PCOLCE2 Procollagen C-endopeptidase enhancer 2, Bos taurus [F1MKP1]

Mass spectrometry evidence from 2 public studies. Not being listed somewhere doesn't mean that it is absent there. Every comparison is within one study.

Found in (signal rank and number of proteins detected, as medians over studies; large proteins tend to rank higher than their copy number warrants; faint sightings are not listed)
* anterior pituitary	#950 of 3800 (1 study)

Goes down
* high plane of nutrition vs moderate plane of nutrition, in anterior pituitary gland of 21-week-old Angus heifer calves: 2.4× (n=12)
* TNFα/IL-6/sIL-6R cytokines vs untreated, in culture medium of knee articular cartilage explants from 1-2-week-old calves: 3.7× (n=3)
* injury plus cytokines vs untreated, in culture medium of knee articular cartilage explants from 1-2-week-old calves: 2.8× (n=3)
* dexamethasone vs untreated, in culture medium of knee articular cartilage explants from 1-2-week-old calves: 2.1× (n=3)